== Malt1 MALT1 paracaspase, Rattus norvegicus [D4A980] ==

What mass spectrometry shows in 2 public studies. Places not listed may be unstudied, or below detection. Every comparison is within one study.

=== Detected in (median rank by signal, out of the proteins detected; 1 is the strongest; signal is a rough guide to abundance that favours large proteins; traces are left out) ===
* INS-1E cells; #6700 of 10000 (1 study)

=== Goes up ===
* lung tissue of rats; 6 h after oleic acid vs before treatment: 1.5x (n=3)
* lung tissue of rats; 24 h after oleic acid vs before treatment: 1.7x (n=3)

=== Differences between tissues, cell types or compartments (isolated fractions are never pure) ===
* Rattus norvegicus INS-1E cells; cytoplasm vs total lysate: 2x higher (n=3)